**CELE_K09E2.3 – DUF1513 domain-containing protein, Caenorhabditis elegans**

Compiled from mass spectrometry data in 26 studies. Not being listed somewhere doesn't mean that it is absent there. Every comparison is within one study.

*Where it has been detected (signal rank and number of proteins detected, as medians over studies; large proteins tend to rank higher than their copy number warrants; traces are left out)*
  whole body; #820 of 4700 (7 studies, 550 to 1600)
  larva; #710 of 3300 (1 study)
  whole organism; #820 of 4100 (6 studies, 280 to 1700)
  whole animal; #1100 of 4700 (4 studies, 580 to 1500)
  adult worm; #790 of 2100 (1 study)
  young adult; #1400 of 4900 (3 studies, 520 to 1400)
  L4 larva; #820 of 1700 (1 study)
  dauer larva; #1300 of 3100 (1 study)
  gonad; #1300 of 2500 (1 study)

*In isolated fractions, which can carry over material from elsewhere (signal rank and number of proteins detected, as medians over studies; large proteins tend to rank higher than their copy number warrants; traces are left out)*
  whole-animal lysate, soluble fraction; #370 of 4000 (1 study)

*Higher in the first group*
  L3 larvae (exiting dauer) vs dauer larvae [whole daf-2(e1370) mutant Caenorhabditis elegans larvae]: 3.2x (n=3)
  added Sip1 vs no added chaperone [insoluble fraction of lysate from non-synchronized hsp-17 deletion Caenorhabditis elegans heated at 37 °C]: 1.9x (n=4)

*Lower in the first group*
  adult day 10 vs adult day 1 [single whole adult Caenorhabditis elegans worms]: 2.1x (n=10)
  adult day 10 vs adult day 5 [single whole adult Caenorhabditis elegans worms]: 1.8x (n=10)
  day 6 vs day 0, wild type [insoluble protein aggregates from Caenorhabditis elegans]: 3.1x (n=3)
  adult day 12 vs adult day 2, both control RNAi [whole adult Caenorhabditis elegans worms fed E. coli HT115]: 1.6x (n=5)

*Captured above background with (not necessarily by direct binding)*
  Sip1 pull-down vs pre-immune serum control, at 37 °C [antiserum co-immunoprecipitations from lysate of mixed-stage Caenorhabditis elegans worms]: quantified only in Sip1 37 °C (n=3)
  Hsp16.2 pull-down vs pre-immune serum control, at 37 °C [antiserum co-immunoprecipitations from lysate of mixed-stage Caenorhabditis elegans worms]: quantified only in Hsp16.2 37 °C (n=3)